**Proteome of the neonatal meningitis Escherichia coli K1 strain IHE3034 grown on agar [1-368 of 1473]**

IHE3034 is a neuroinvasive Escherichia coli K1 isolate from neonatal meningitis, belonging to phylogenetic group B2. It grows as normal-sized rods and, unusually for E. coli, can ferment citrate under aerobic conditions when glucose is supplied, a trait linked to loss of the stress sigma factor RpoS. Cells were taken from colonies grown aerobically on lysogenic agar, washed, and lysed by freeze-thawing in a deoxycholate buffer. The soluble supernatant left after debris was pelleted was analysed.

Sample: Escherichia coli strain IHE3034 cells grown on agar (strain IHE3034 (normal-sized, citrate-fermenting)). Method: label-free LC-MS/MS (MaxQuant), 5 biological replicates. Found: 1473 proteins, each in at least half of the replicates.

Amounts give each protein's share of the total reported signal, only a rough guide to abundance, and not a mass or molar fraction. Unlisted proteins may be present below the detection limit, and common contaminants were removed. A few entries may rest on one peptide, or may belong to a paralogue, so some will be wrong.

1. tufB  6.4%
2. fusA  3.1%
3. mdh  2.9%
4. icdA  2.6%
5. ahpC  2.4%
6. tnaA  1.7%
7. pckA  1.6%
8. oppA  1.4%
9. pgk  1.1%
10. tsf  1.1%
11. gltI  1.1%
12. atpD  1%
13. glnH  1%
14. mglB  0.99%
15. fabB  0.98%
16. hupA  0.97%
17. acs  0.93%
18. aspC  0.89%
19. uspG  0.88%
20. gpmA  0.79%
21. acnB  0.76%
22. cysK  0.76%
23. tal2  0.64%
24. gcvT  0.64%
25. hns  0.63%
26. eno  0.63%
27. tpx  0.6%
28. rplI  0.59%
29. dnaK  0.58%
30. ndk  0.57%
31. sspA  0.54%
32. rpsA  0.53%
33. tig  0.52%
34. glyA  0.51%
35. dadX  0.49%
36. gapA  0.49%
37. gnd  0.48%
38. malE  0.48%
39. sodB  0.46%
40. lpd  0.45%
41. iscS  0.41%
42. groES  0.41%
43. sdhA  0.41%
44. trxB  0.38%
45. rpsJ  0.38%
46. fkpA  0.37%
47. fbaA  0.35%
48. asd  0.35%
49. tpiA  0.35%
50. glcB  0.34%
51. crr  0.34%
52. sucC  0.34%
53. uspA  0.33%
54. A0A418GTF8  0.33%
55. pepN  0.32%
56. rpsF  0.32%
57. clbS  0.31%
58. hupB  0.31%
59. gmhA  0.31%
60. ompA  0.3%
61. argT  0.3%
62. uspF  0.3%
63. cdtB  0.3%
64. atpH  0.29%
65. rpoA  0.28%
66. sucD  0.28%
67. proX  0.28%
68. gltA  0.28%
69. prsA  0.28%
70. rplK  0.28%
71. hisJ  0.28%
72. adk  0.27%
73. frr  0.27%
74. modA  0.27%
75. ileS  0.27%
76. rpsP  0.26%
77. rbsB  0.26%
78. yfiA  0.26%
79. dppA  0.25%
80. rplF  0.25%
81. tktA  0.25%
82. sodA  0.25%
83. dapD  0.25%
84. sseA  0.25%
85. fabA  0.24%
86. yncE  0.24%
87. aspA  0.23%
88. fabG  0.23%
89. purA  0.23%
90. kbl  0.22%
91. fabI  0.22%
92. yniA  0.22%
93. ackA  0.22%
94. acnA  0.21%
95. chuS  0.21%
96. ppiB  0.21%
97. rpsM  0.2%
98. glpK  0.2%
99. yiaE  0.2%
100. rpsG  0.2%
101. pykA  0.2%
102. dksA  0.2%
103. nusA  0.19%
104. fklB  0.19%
105. pepD  0.19%
106. gltX  0.18%
107. htpG  0.18%
108. prlC  0.18%
109. yeiN  0.17%
110. metQ  0.17%
111. clpA  0.17%
112. osmE  0.17%
113. ydjA  0.17%
114. deoB  0.17%
115. grxB  0.17%
116. yceI  0.17%
117. fadA  0.16%
118. glpQ  0.16%
119. aldA  0.16%
120. serC  0.16%
121. osmY  0.16%
122. fabD  0.16%
123. yfbU  0.16%
124. uxuA  0.16%
125. rraA  0.15%
126. gldA  0.15%
127. pepQ  0.15%
128. cspC  0.15%
129. pflB  0.15%
130. yjgF  0.15%
131. slyD  0.15%
132. cpdB  0.15%
133. bcp  0.15%
134. tdcF  0.15%
135. serS  0.15%
136. rpsO  0.15%
137. atpF  0.14%
138. tdcB  0.14%
139. tolB  0.14%
140. purD  0.14%
141. rplA  0.14%
142. ygfZ  0.14%
143. fabF  0.14%
144. galU  0.14%
145. efeO  0.14%
146. valS  0.14%
147. pgl  0.14%
148. secB  0.14%
149. upp  0.14%
150. gstB  0.13%
151. nlpB  0.13%
152. glnS  0.13%
153. ivy  0.13%
154. fumA  0.13%
155. hisS  0.13%
156. hemL  0.13%
157. hpf  0.13%
158. guaA  0.13%
159. pfkB  0.13%
160. groEL  0.13%
161. pgm  0.13%
162. fur  0.13%
163. rplY  0.12%
164. elbB  0.12%
165. dhaH  0.12%
166. asnS  0.11%
167. lysU  0.11%
168. purT  0.11%
169. hlpA  0.11%
170. ihfB  0.11%
171. yhgI  0.11%
172. rpmB  0.11%
173. irp  0.11%
174. greA  0.11%
175. aceA  0.11%
176. dapA  0.11%
177. agp  0.11%
178. ihfA  0.11%
179. yajC  0.11%
180. bglA  0.11%
181. solA  0.1%
182. infC  0.1%
183. nusG  0.1%
184. yhdH  0.1%
185. rplJ  0.1%
186. arcA  0.1%
187. ydeN  0.1%
188. nadE  0.1%
189. clpB  0.1%
190. cysS  0.1%
191. bamA  0.1%
192. cdtC  0.1%
193. maeA  0.1%
194. ptsH  0.1%
195. ansB  0.1%
196. luxS  0.1%
197. purC  0.1%
198. trxA  0.1%
199. surA  0.099%
200. katG  0.098%
201. lrp  0.098%
202. deoD  0.097%
203. yfiD  0.097%
204. uspE  0.097%
205. cpxR  0.097%
206. fliY  0.097%
207. udp  0.097%
208. yrbC  0.096%
209. astD  0.095%
210. yeaD  0.095%
211. dsbA  0.095%
212. ecfH  0.094%
213. msrA  0.094%
214. ECS88_2891  0.093%
215. gor  0.093%
216. dhaK  0.093%
217. tyrS  0.092%
218. add  0.092%
219. grpE  0.092%
220. treC  0.092%
221. cysQ  0.09%
222. rplE  0.09%
223. ucpA  0.09%
224. rpiA  0.09%
225. ptsI  0.089%
226. atpG  0.088%
227. rpsS  0.088%
228. ygiN  0.088%
229. sucA  0.086%
230. mdoD  0.086%
231. ahpF  0.086%
232. pps  0.086%
233. yhbS  0.085%
234. murA  0.085%
235. yifE  0.085%
236. ppiA  0.085%
237. ydfG  0.083%
238. minE  0.083%
239. cysP  0.081%
240. rpsT  0.081%
241. mpl  0.08%
242. frdA  0.08%
243. ychF  0.08%
244. dps  0.079%
245. sucB  0.079%
246. rpmD  0.079%
247. rplX  0.079%
248. nfnB  0.078%
249. ysgA  0.078%
250. ybhC  0.077%
251. trpS  0.077%
252. yihX  0.077%
253. kdsA  0.076%
254. kdgR  0.075%
255. can  0.075%
256. ydgH  0.075%
257. qor  0.075%
258. sdhB  0.075%
259. yniC  0.074%
260. degP  0.074%
261. gpmI  0.074%
262. crp  0.074%
263. nuoF  0.074%
264. rfbB  0.074%
265. pspA  0.074%
266. ribH  0.073%
267. potD  0.073%
268. rplQ  0.073%
269. tyrB  0.073%
270. cyoA  0.072%
271. uxuB  0.072%
272. rpoZ  0.072%
273. yajG  0.071%
274. rpsB  0.071%
275. manA  0.071%
276. metG  0.07%
277. pyrE  0.07%
278. fucO  0.069%
279. astC  0.069%
280. cspE  0.069%
281. thrC  0.068%
282. hchA  0.068%
283. rplC  0.067%
284. pyrG  0.067%
285. argS  0.066%
286. fabH  0.065%
287. yfgL  0.065%
288. aroK  0.065%
289. aceB  0.064%
290. proS  0.064%
291. ppiD  0.064%
292. gcvP  0.064%
293. nuoC  0.063%
294. gpt  0.062%
295. phoP  0.062%
296. ybiC  0.062%
297. rpsH  0.061%
298. dcrB  0.061%
299. stpA  0.061%
300. typA  0.06%
301. ribC  0.06%
302. yfgC  0.059%
303. pgi  0.058%
304. eco  0.058%
305. nrdB  0.058%
306. acrA  0.058%
307. eda  0.057%
308. rpmE  0.057%
309. rfbA  0.057%
310. panC  0.057%
311. ygiC  0.057%
312. galE  0.057%
313. aspS  0.056%
314. pyrC  0.056%
315. galM  0.055%
316. yeeX  0.055%
317. tdh  0.055%
318. ompT  0.054%
319. osmC  0.054%
320. neuB  0.054%
321. hslO  0.053%
322. yecA  0.053%
323. aphA  0.053%
324. slyB  0.053%
325. mtn  0.053%
326. rpsQ  0.052%
327. clpP  0.052%
328. speE  0.051%
329. yaeH  0.051%
330. rbfA  0.051%
331. leuS  0.051%
332. rplR  0.051%, detected in 4 of 5
333. ung  0.051%
334. yfeX  0.05%
335. yhhX  0.05%
336. rpsE  0.05%
337. deoC  0.05%
338. efp  0.05%
339. ERFG_01038  0.05%
340. mgsA  0.049%
341. narL  0.049%
342. ispF  0.049%
343. ssb  0.049%
344. ECS88_2855  0.049%
345. atpC  0.048%
346. hemC  0.048%
347. map  0.048%
348. accC  0.048%
349. hisF  0.048%
350. yjeI  0.048%
351. minD  0.047%
352. ddlA  0.047%
353. gshA  0.047%
354. yqjH  0.046%
355. grxC  0.046%
356. dapE  0.046%
357. cdtA  0.046%
358. tsx  0.046%
359. rpmA  0.046%
360. ppa  0.046%
361. mppA  0.046%
362. yibN  0.046%
363. metK  0.046%
364. yhjJ  0.046%
365. apt  0.046%
366. deoA  0.046%
367. fdhE  0.045%
368. dsdA  0.045%

Translation factors (EF-Tu, EF-G, EF-Ts) and central carbon enzymes such as malate dehydrogenase, isocitrate dehydrogenase, aconitase B and PEP carboxykinase rank near the top. Tryptophanase and several periplasmic binding proteins for peptides, amino acids and sugars (OppA, GltI, GlnH, MglB, MalE) are also prominent, as expected for cells on a rich peptide-based medium catabolising amino acids. Values are each protein's share of the summed intensity, not absolute amounts. Because only the soluble fraction after centrifugation was analysed, integral membrane proteins are likely under-represented.